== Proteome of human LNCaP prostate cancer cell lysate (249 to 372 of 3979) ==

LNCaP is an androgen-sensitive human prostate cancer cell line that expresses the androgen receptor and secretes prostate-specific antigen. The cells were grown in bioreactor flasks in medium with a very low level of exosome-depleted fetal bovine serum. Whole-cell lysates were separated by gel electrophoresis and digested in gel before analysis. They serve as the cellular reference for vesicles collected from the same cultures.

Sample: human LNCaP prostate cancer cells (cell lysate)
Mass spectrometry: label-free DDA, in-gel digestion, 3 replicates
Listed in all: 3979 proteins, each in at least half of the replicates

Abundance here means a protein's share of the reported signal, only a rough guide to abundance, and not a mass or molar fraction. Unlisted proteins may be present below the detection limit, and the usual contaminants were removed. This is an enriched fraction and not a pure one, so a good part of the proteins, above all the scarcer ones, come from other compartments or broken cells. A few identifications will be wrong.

{"Rank": 249, "Gene": "RRM1", "Accession": "P23921", "Name": "Ribonucleoside-diphosphate reductase large subunit", "Abundance (%)": 0.069, "Usual location": "cytoplasm"}
{"Rank": 250, "Gene": "KARS1", "Accession": "Q15046", "Name": "Lysine--tRNA ligase", "Abundance (%)": 0.068, "Usual location": "cytoplasm and cytosol"}
{"Rank": 251, "Gene": "MCM2", "Accession": "P49736", "Name": "DNA replication licensing factor MCM2", "Abundance (%)": 0.068, "Usual location": "nucleus and chromosome"}
{"Rank": 252, "Gene": "UPF1", "Accession": "Q92900", "Name": "Regulator of nonsense transcripts 1", "Abundance (%)": 0.068, "Usual location": "cytoplasm and p-body"}
{"Rank": 253, "Gene": "CAT", "Accession": "P04040", "Name": "Catalase", "Abundance (%)": 0.068, "Usual location": "peroxisome"}
{"Rank": 254, "Gene": "RARS1", "Accession": "P54136", "Name": "Arginine--tRNA ligase, cytoplasmic", "Abundance (%)": 0.068, "Usual location": "cytoplasm and cytosol"}
{"Rank": 255, "Gene": "CCT7", "Accession": "Q99832", "Name": "T-complex protein 1 subunit eta", "Abundance (%)": 0.067, "Usual location": "cytoplasm"}
{"Rank": 256, "Gene": "TTLL12", "Accession": "Q14166", "Name": "Tubulin--tyrosine ligase-like protein 12", "Abundance (%)": 0.067, "Usual location": "cytoplasm and midbody"}
{"Rank": 257, "Gene": "PTBP1", "Accession": "P26599", "Name": "Polypyrimidine tract-binding protein 1", "Abundance (%)": 0.067, "Usual location": "nucleus"}
{"Rank": 258, "Gene": "ALDH18A1", "Accession": "P54886", "Name": "Delta-1-pyrroline-5-carboxylate synthase", "Abundance (%)": 0.066, "Usual location": "mitochondrion"}
{"Rank": 259, "Gene": "DDX1", "Accession": "Q92499", "Name": "ATP-dependent RNA helicase DDX1", "Abundance (%)": 0.065, "Usual location": "nucleus and cytoplasm"}
{"Rank": 260, "Gene": "DDX5", "Accession": "P17844", "Name": "Probable ATP-dependent RNA helicase DDX5", "Abundance (%)": 0.065, "Usual location": "nucleus and nucleolus"}
{"Rank": 261, "Gene": "ABCC4", "Accession": "O15439", "Name": "ATP-binding cassette sub-family C member 4", "Abundance (%)": 0.065, "Usual location": "basolateral cell membrane and apical cell membrane"}
{"Rank": 262, "Gene": "MCM6", "Accession": "Q14566", "Name": "DNA replication licensing factor MCM6", "Abundance (%)": 0.065, "Usual location": "nucleus and chromosome"}
{"Rank": 263, "Gene": "KIF5B", "Accession": "P33176", "Name": "Kinesin-1 heavy chain", "Abundance (%)": 0.064, "Usual location": "cytoplasm and cytoskeleton"}
{"Rank": 264, "Gene": "GART", "Accession": "P22102", "Name": "Trifunctional purine biosynthetic protein adenosine-3", "Abundance (%)": 0.064, "Usual location": ""}
{"Rank": 265, "Gene": "JUP", "Accession": "P14923", "Name": "Junction plakoglobin", "Abundance (%)": 0.063, "Usual location": "cell junction and adherens junction"}
{"Rank": 266, "Gene": "H1-4", "Accession": "P10412", "Name": "Histone H1.4", "Abundance (%)": 0.063, "Usual location": "nucleus and chromosome"}
{"Rank": 267, "Gene": "COPG1", "Accession": "Q9Y678", "Name": "Coatomer subunit gamma-1", "Abundance (%)": 0.063, "Usual location": "cytoplasm and Golgi"}
{"Rank": 268, "Gene": "ECH1", "Accession": "Q13011", "Name": "Delta(3,5)-Delta(2,4)-dienoyl-CoA isomerase, mitochondrial", "Abundance (%)": 0.062, "Usual location": "mitochondrion and peroxisome"}
{"Rank": 269, "Gene": "IMMT", "Accession": "Q16891", "Name": "MICOS complex subunit MIC60", "Abundance (%)": 0.062, "Usual location": "mitochondrion"}
{"Rank": 270, "Gene": "CKAP4", "Accession": "Q07065", "Name": "Cytoskeleton-associated protein 4", "Abundance (%)": 0.062, "Usual location": "endoplasmic reticulum and cell membrane"}
{"Rank": 271, "Gene": "KTN1", "Accession": "Q86UP2", "Name": "Kinectin", "Abundance (%)": 0.062, "Usual location": "endoplasmic reticulum"}
{"Rank": 272, "Gene": "MAP4", "Accession": "P27816", "Name": "Microtubule-associated protein 4", "Abundance (%)": 0.062, "Usual location": "cytoplasm and cytoskeleton"}
{"Rank": 273, "Gene": "DARS1", "Accession": "P14868", "Name": "Aspartate--tRNA ligase, cytoplasmic", "Abundance (%)": 0.061, "Usual location": "cytoplasm and cytosol"}
{"Rank": 274, "Gene": "ETFA", "Accession": "P13804", "Name": "Electron transfer flavoprotein subunit alpha, mitochondrial", "Abundance (%)": 0.061, "Usual location": "mitochondrion"}
{"Rank": 275, "Gene": "NSF", "Accession": "P46459", "Name": "Vesicle-fusing ATPase", "Abundance (%)": 0.061, "Usual location": "cytoplasm"}
{"Rank": 276, "Gene": "YBX1", "Accession": "P67809", "Name": "Y-box-binding protein 1", "Abundance (%)": 0.061, "Usual location": "cytoplasm and nucleus"}
{"Rank": 277, "Gene": "IARS2", "Accession": "Q9NSE4", "Name": "Isoleucine--tRNA ligase, mitochondrial", "Abundance (%)": 0.06, "Usual location": "mitochondrion"}
{"Rank": 278, "Gene": "H2AC18", "Accession": "Q6FI13", "Name": "Histone H2A type 2-A", "Abundance (%)": 0.06, "Usual location": "nucleus and chromosome"}
{"Rank": 279, "Gene": "PDIA6", "Accession": "Q15084", "Name": "Protein disulfide-isomerase A6", "Abundance (%)": 0.059, "Usual location": "endoplasmic reticulum and cell membrane"}
{"Rank": 280, "Gene": "UGDH", "Accession": "O60701", "Name": "UDP-glucose 6-dehydrogenase", "Abundance (%)": 0.059, "Usual location": ""}
{"Rank": 281, "Gene": "CCAR2", "Accession": "Q8N163", "Name": "Cell cycle and apoptosis regulator protein 2", "Abundance (%)": 0.059, "Usual location": "nucleus and cytoplasm"}
{"Rank": 282, "Gene": "PGM2", "Accession": "Q96G03", "Name": "Phosphopentomutase", "Abundance (%)": 0.059, "Usual location": "cytoplasm and cytosol"}
{"Rank": 283, "Gene": "PFKM", "Accession": "P08237", "Name": "ATP-dependent 6-phosphofructokinase, muscle type", "Abundance (%)": 0.058, "Usual location": "cytoplasm"}
{"Rank": 284, "Gene": "NPC1", "Accession": "O15118", "Name": "NPC intracellular cholesterol transporter 1", "Abundance (%)": 0.058, "Usual location": "late endosome membrane and lysosome"}
{"Rank": 285, "Gene": "MCM3", "Accession": "P25205", "Name": "DNA replication licensing factor MCM3", "Abundance (%)": 0.058, "Usual location": "nucleus and chromosome"}
{"Rank": 286, "Gene": "EFTUD2", "Accession": "Q15029", "Name": "116 kDa U5 small nuclear ribonucleoprotein component", "Abundance (%)": 0.057, "Usual location": "nucleus"}
{"Rank": 287, "Gene": "H4C1", "Accession": "P62805", "Name": "Histone H4", "Abundance (%)": 0.057, "Usual location": "nucleus and chromosome"}
{"Rank": 288, "Gene": "TECR", "Accession": "Q9NZ01", "Name": "Very-long-chain enoyl-CoA reductase", "Abundance (%)": 0.057, "Usual location": "endoplasmic reticulum"}
{"Rank": 289, "Gene": "PRDX4", "Accession": "Q13162", "Name": "Peroxiredoxin-4", "Abundance (%)": 0.057, "Usual location": "cytoplasm and endoplasmic reticulum"}
{"Rank": 290, "Gene": "FH", "Accession": "P07954", "Name": "Fumarate hydratase, mitochondrial", "Abundance (%)": 0.056, "Usual location": "mitochondrion and cytoplasm"}
{"Rank": 291, "Gene": "RPS13", "Accession": "P62277", "Name": "Small ribosomal subunit protein uS15", "Abundance (%)": 0.056, "Usual location": "cytoplasm and nucleus"}
{"Rank": 292, "Gene": "GFPT1", "Accession": "Q06210", "Name": "Glutamine--fructose-6-phosphate aminotransferase [isomerizing] 1", "Abundance (%)": 0.056, "Usual location": ""}
{"Rank": 293, "Gene": "GMPS", "Accession": "P49915", "Name": "GMP synthase [glutamine-hydrolyzing]", "Abundance (%)": 0.056, "Usual location": "cytoplasm and cytosol"}
{"Rank": 294, "Gene": "MYH14", "Accession": "Q7Z406", "Name": "Myosin-14", "Abundance (%)": 0.056, "Usual location": ""}
{"Rank": 295, "Gene": "ASNS", "Accession": "P08243", "Name": "Asparagine synthetase [glutamine-hydrolyzing]", "Abundance (%)": 0.056, "Usual location": ""}
{"Rank": 296, "Gene": "PCNA", "Accession": "P12004", "Name": "Proliferating cell nuclear antigen", "Abundance (%)": 0.056, "Usual location": "nucleus"}
{"Rank": 297, "Gene": "CAPN1", "Accession": "P07384", "Name": "Calpain-1 catalytic subunit", "Abundance (%)": 0.055, "Usual location": "cytoplasm and cell membrane"}
{"Rank": 298, "Gene": "AIFM1", "Accession": "O95831", "Name": "Apoptosis-inducing factor 1, mitochondrial", "Abundance (%)": 0.055, "Usual location": "mitochondrion and cytoplasm"}
{"Rank": 299, "Gene": "CTNNB1", "Accession": "P35222", "Name": "Catenin beta-1", "Abundance (%)": 0.055, "Usual location": "cytoplasm and nucleus"}
{"Rank": 300, "Gene": "PPA1", "Accession": "Q15181", "Name": "Inorganic pyrophosphatase", "Abundance (%)": 0.055, "Usual location": "cytoplasm"}
{"Rank": 301, "Gene": "WDR1", "Accession": "O75083", "Name": "WD repeat-containing protein 1", "Abundance (%)": 0.055, "Usual location": "cytoplasm and cytoskeleton"}
{"Rank": 302, "Gene": "OGDH", "Accession": "Q02218", "Name": "2-oxoglutarate dehydrogenase complex component E1", "Abundance (%)": 0.055, "Usual location": "mitochondrion and nucleus"}
{"Rank": 303, "Gene": "CARS1", "Accession": "P49589", "Name": "Cysteine--tRNA ligase, cytoplasmic", "Abundance (%)": 0.055, "Usual location": "cytoplasm"}
{"Rank": 304, "Gene": "GSPT1", "Accession": "P15170", "Name": "Eukaryotic peptide chain release factor GTP-binding subunit ERF3A", "Abundance (%)": 0.054, "Usual location": ""}
{"Rank": 305, "Gene": "CCT5", "Accession": "P48643", "Name": "T-complex protein 1 subunit epsilon", "Abundance (%)": 0.054, "Usual location": "cytoplasm and cytoskeleton"}
{"Rank": 306, "Gene": "TNKS1BP1", "Accession": "Q9C0C2", "Name": "182 kDa tankyrase-1-binding protein", "Abundance (%)": 0.054, "Usual location": "nucleus and cytoplasm"}
{"Rank": 307, "Gene": "SLC3A2", "Accession": "P08195", "Name": "Amino acid transporter heavy chain SLC3A2", "Abundance (%)": 0.054, "Usual location": "apical cell membrane and cell membrane"}
{"Rank": 308, "Gene": "CPNE3", "Accession": "O75131", "Name": "Copine-3", "Abundance (%)": 0.054, "Usual location": "nucleus and cytoplasm"}
{"Rank": 309, "Gene": "SLC25A6", "Accession": "P12236", "Name": "ADP/ATP translocase 3", "Abundance (%)": 0.054, "Usual location": "mitochondrion and membrane"}
{"Rank": 310, "Gene": "STEAP2", "Accession": "Q8NFT2", "Name": "Metalloreductase STEAP2", "Abundance (%)": 0.053, "Usual location": "endosome membrane and cell membrane"}
{"Rank": 311, "Gene": "RNPEP", "Accession": "Q9H4A4", "Name": "Aminopeptidase B", "Abundance (%)": 0.053, "Usual location": "secreted"}
{"Rank": 312, "Gene": "PSMD11", "Accession": "O00231", "Name": "26S proteasome non-ATPase regulatory subunit 11", "Abundance (%)": 0.053, "Usual location": "nucleus and cytoplasm"}
{"Rank": 313, "Gene": "IPO5", "Accession": "O00410", "Name": "Importin-5", "Abundance (%)": 0.053, "Usual location": "cytoplasm and nucleus"}
{"Rank": 314, "Gene": "GOT1", "Accession": "P17174", "Name": "Aspartate aminotransferase, cytoplasmic", "Abundance (%)": 0.053, "Usual location": "cytoplasm"}
{"Rank": 315, "Gene": "RPL15", "Accession": "P61313", "Name": "Large ribosomal subunit protein eL15", "Abundance (%)": 0.053, "Usual location": "cytoplasm"}
{"Rank": 316, "Gene": "SEC16A", "Accession": "O15027", "Name": "Protein transport protein Sec16A", "Abundance (%)": 0.052, "Usual location": "endoplasmic reticulum and Golgi"}
{"Rank": 317, "Gene": "GPD2", "Accession": "P43304", "Name": "Glycerol-3-phosphate dehydrogenase, mitochondrial", "Abundance (%)": 0.052, "Usual location": "mitochondrion"}
{"Rank": 318, "Gene": "PPP2R1A", "Accession": "P30153", "Name": "Serine/threonine-protein phosphatase 2A 65 kDa regulatory subunit A alpha isoform", "Abundance (%)": 0.052, "Usual location": "cytoplasm and nucleus"}
{"Rank": 319, "Gene": "PFKL", "Accession": "P17858", "Name": "ATP-dependent 6-phosphofructokinase, liver type", "Abundance (%)": 0.052, "Usual location": "cytoplasm"}
{"Rank": 320, "Gene": "MYO1C", "Accession": "O00159", "Name": "Unconventional myosin-Ic", "Abundance (%)": 0.051, "Usual location": "cytoplasm and nucleus"}
{"Rank": 321, "Gene": "SLC25A11", "Accession": "Q02978", "Name": "Mitochondrial 2-oxoglutarate/malate carrier protein", "Abundance (%)": 0.051, "Usual location": "mitochondrion"}
{"Rank": 322, "Gene": "RPS25", "Accession": "P62851", "Name": "Small ribosomal subunit protein eS25", "Abundance (%)": 0.051, "Usual location": "cytoplasm"}
{"Rank": 323, "Gene": "PSMB2", "Accession": "P49721", "Name": "Proteasome subunit beta type-2", "Abundance (%)": 0.05, "Usual location": "cytoplasm and nucleus"}
{"Rank": 324, "Gene": "MYBBP1A", "Accession": "Q9BQG0", "Name": "Myb-binding protein 1A", "Abundance (%)": 0.05, "Usual location": "cytoplasm and nucleus"}
{"Rank": 325, "Gene": "DPP3", "Accession": "Q9NY33", "Name": "Dipeptidyl peptidase 3", "Abundance (%)": 0.05, "Usual location": "cytoplasm and cytosol"}
{"Rank": 326, "Gene": "RPS7", "Accession": "P62081", "Name": "Small ribosomal subunit protein eS7", "Abundance (%)": 0.05, "Usual location": "cytoplasm and cytoskeleton"}
{"Rank": 327, "Gene": "NUP205", "Accession": "Q92621", "Name": "Nuclear pore complex protein Nup205", "Abundance (%)": 0.05, "Usual location": "nucleus and nuclear pore complex"}
{"Rank": 328, "Gene": "RPS8", "Accession": "P62241", "Name": "Small ribosomal subunit protein eS8", "Abundance (%)": 0.049, "Usual location": "cytoplasm and membrane"}
{"Rank": 329, "Gene": "ATP6V1A", "Accession": "P38606", "Name": "V-type proton ATPase catalytic subunit A", "Abundance (%)": 0.049, "Usual location": "cytoplasm and cytosol"}
{"Rank": 330, "Gene": "PTGR1", "Accession": "Q14914", "Name": "Prostaglandin reductase 1", "Abundance (%)": 0.049, "Usual location": "cytoplasm"}
{"Rank": 331, "Gene": "GLUD1", "Accession": "P00367", "Name": "Glutamate dehydrogenase 1, mitochondrial", "Abundance (%)": 0.049, "Usual location": "mitochondrion and endoplasmic reticulum"}
{"Rank": 332, "Gene": "UGGT1", "Accession": "Q9NYU2", "Name": "UDP-glucose:glycoprotein glucosyltransferase 1", "Abundance (%)": 0.049, "Usual location": "endoplasmic reticulum"}
{"Rank": 333, "Gene": "LIMCH1", "Accession": "Q9UPQ0", "Name": "LIM and calponin homology domains-containing protein 1", "Abundance (%)": 0.049, "Usual location": "cytoplasm and cytoskeleton"}
{"Rank": 334, "Gene": "CNOT1", "Accession": "A5YKK6", "Name": "CCR4-NOT transcription complex subunit 1", "Abundance (%)": 0.049, "Usual location": "cytoplasm and p-body"}
{"Rank": 335, "Gene": "APEX1", "Accession": "P27695", "Name": "DNA repair nuclease/redox regulator APEX1", "Abundance (%)": 0.049, "Usual location": "nucleus and nucleolus"}
{"Rank": 336, "Gene": "EIF2S3", "Accession": "P41091", "Name": "Eukaryotic translation initiation factor 2 subunit 3", "Abundance (%)": 0.047, "Usual location": "cytoplasm and cytosol"}
{"Rank": 337, "Gene": "ALDH9A1", "Accession": "P49189", "Name": "4-trimethylaminobutyraldehyde dehydrogenase", "Abundance (%)": 0.047, "Usual location": "cytoplasm and cytosol"}
{"Rank": 338, "Gene": "RPL10A", "Accession": "P62906", "Name": "Large ribosomal subunit protein uL1", "Abundance (%)": 0.047, "Usual location": "cytoplasm"}
{"Rank": 339, "Gene": "PITRM1", "Accession": "Q5JRX3", "Name": "Presequence protease, mitochondrial", "Abundance (%)": 0.047, "Usual location": "mitochondrion"}
{"Rank": 340, "Gene": "DLD", "Accession": "P09622", "Name": "Dihydrolipoyl dehydrogenase, mitochondrial", "Abundance (%)": 0.047, "Usual location": "mitochondrion and nucleus"}
{"Rank": 341, "Gene": "PRMT1", "Accession": "Q99873", "Name": "Protein arginine N-methyltransferase 1", "Abundance (%)": 0.047, "Usual location": "nucleus and nucleoplasm"}
{"Rank": 342, "Gene": "NARS1", "Accession": "O43776", "Name": "Asparagine--tRNA ligase, cytoplasmic", "Abundance (%)": 0.047, "Usual location": "cytoplasm"}
{"Rank": 343, "Gene": "PTPRF", "Accession": "P10586", "Name": "Receptor-type tyrosine-protein phosphatase F", "Abundance (%)": 0.046, "Usual location": "membrane"}
{"Rank": 344, "Gene": "H2BC18", "Accession": "Q5QNW6", "Name": "Histone H2B type 2-F", "Abundance (%)": 0.046, "Usual location": "nucleus and chromosome"}
{"Rank": 345, "Gene": "NOMO2", "Accession": "Q5JPE7", "Name": "BOS complex subunit NOMO2", "Abundance (%)": 0.046, "Usual location": "endoplasmic reticulum"}
{"Rank": 346, "Gene": "ESYT1", "Accession": "Q9BSJ8", "Name": "Extended synaptotagmin-1", "Abundance (%)": 0.046, "Usual location": "endoplasmic reticulum and cell membrane"}
{"Rank": 347, "Gene": "FDXR", "Accession": "P22570", "Name": "NADPH:adrenodoxin oxidoreductase, mitochondrial", "Abundance (%)": 0.046, "Usual location": "mitochondrion"}
{"Rank": 348, "Gene": "AKR1A1", "Accession": "P14550", "Name": "Aldo-keto reductase family 1 member A1", "Abundance (%)": 0.045, "Usual location": "cytoplasm and cytosol"}
{"Rank": 349, "Gene": "TJP1", "Accession": "Q07157", "Name": "Tight junction protein 1", "Abundance (%)": 0.045, "Usual location": "cell membrane and cell junction"}
{"Rank": 350, "Gene": "RPL18", "Accession": "Q07020", "Name": "Large ribosomal subunit protein eL18", "Abundance (%)": 0.045, "Usual location": "cytoplasm and cytosol"}
{"Rank": 351, "Gene": "PFN1", "Accession": "P07737", "Name": "Profilin-1", "Abundance (%)": 0.045, "Usual location": "cytoplasm and cytoskeleton"}
{"Rank": 352, "Gene": "MCM4", "Accession": "P33991", "Name": "DNA replication licensing factor MCM4", "Abundance (%)": 0.045, "Usual location": "nucleus and chromosome"}
{"Rank": 353, "Gene": "EIF3L", "Accession": "Q9Y262", "Name": "Eukaryotic translation initiation factor 3 subunit L", "Abundance (%)": 0.045, "Usual location": "cytoplasm"}
{"Rank": 354, "Gene": "ACTN1", "Accession": "P12814", "Name": "Alpha-actinin-1", "Abundance (%)": 0.045, "Usual location": "cytoplasm and cytoskeleton"}
{"Rank": 355, "Gene": "SEC31A", "Accession": "O94979", "Name": "Protein transport protein Sec31A", "Abundance (%)": 0.045, "Usual location": "cytoplasm and cytoplasmic vesicle"}
{"Rank": 356, "Gene": "HMGB1", "Accession": "P09429", "Name": "High mobility group protein B1", "Abundance (%)": 0.044, "Usual location": "nucleus and chromosome"}
{"Rank": 357, "Gene": "PSMA6", "Accession": "P60900", "Name": "Proteasome subunit alpha type-6", "Abundance (%)": 0.044, "Usual location": "cytoplasm and nucleus"}
{"Rank": 358, "Gene": "PSMD3", "Accession": "O43242", "Name": "26S proteasome non-ATPase regulatory subunit 3", "Abundance (%)": 0.044, "Usual location": ""}
{"Rank": 359, "Gene": "HADHB", "Accession": "P55084", "Name": "Trifunctional enzyme subunit beta, mitochondrial", "Abundance (%)": 0.044, "Usual location": "mitochondrion and endoplasmic reticulum"}
{"Rank": 360, "Gene": "USO1", "Accession": "O60763", "Name": "General vesicular transport factor p115", "Abundance (%)": 0.044, "Usual location": "cytoplasm and cytosol"}
{"Rank": 361, "Gene": "TFRC", "Accession": "P02786", "Name": "Transferrin receptor protein 1", "Abundance (%)": 0.043, "Usual location": "cell membrane and melanosome"}
{"Rank": 362, "Gene": "DDX39A", "Accession": "O00148", "Name": "ATP-dependent RNA helicase DDX39A", "Abundance (%)": 0.043, "Usual location": "nucleus and cytoplasm"}
{"Rank": 363, "Gene": "PCBP2", "Accession": "Q15366", "Name": "Poly(rC)-binding protein 2", "Abundance (%)": 0.043, "Usual location": "nucleus and cytoplasm"}
{"Rank": 364, "Gene": "RPL5", "Accession": "P46777", "Name": "Large ribosomal subunit protein uL18", "Abundance (%)": 0.043, "Usual location": "cytoplasm and nucleus"}
{"Rank": 365, "Gene": "IQGAP1", "Accession": "P46940", "Name": "Ras GTPase-activating-like protein IQGAP1", "Abundance (%)": 0.043, "Usual location": "cell membrane and nucleus"}
{"Rank": 366, "Gene": "APRT", "Accession": "P07741", "Name": "Adenine phosphoribosyltransferase", "Abundance (%)": 0.043, "Usual location": "cytoplasm"}
{"Rank": 367, "Gene": "CLUH", "Accession": "O75153", "Name": "Clustered mitochondria protein homolog", "Abundance (%)": 0.043, "Usual location": "cytoplasm and cytoplasmic granule"}
{"Rank": 368, "Gene": "HARS1", "Accession": "P12081", "Name": "Histidine--tRNA ligase, cytoplasmic", "Abundance (%)": 0.043, "Usual location": "cytoplasm"}
{"Rank": 369, "Gene": "AFG3L2", "Accession": "Q9Y4W6", "Name": "Mitochondrial inner membrane m-AAA protease component AFG3L2", "Abundance (%)": 0.043, "Usual location": "mitochondrion"}
{"Rank": 370, "Gene": "YARS1", "Accession": "P54577", "Name": "Tyrosine--tRNA ligase, cytoplasmic", "Abundance (%)": 0.043, "Usual location": "cytoplasm and nucleus"}
{"Rank": 371, "Gene": "SSB", "Accession": "P05455", "Name": "Lupus La protein", "Abundance (%)": 0.042, "Usual location": "nucleus"}
{"Rank": 372, "Gene": "OSBP", "Accession": "P22059", "Name": "Oxysterol-binding protein 1", "Abundance (%)": 0.042, "Usual location": "cytoplasm and cytosol"}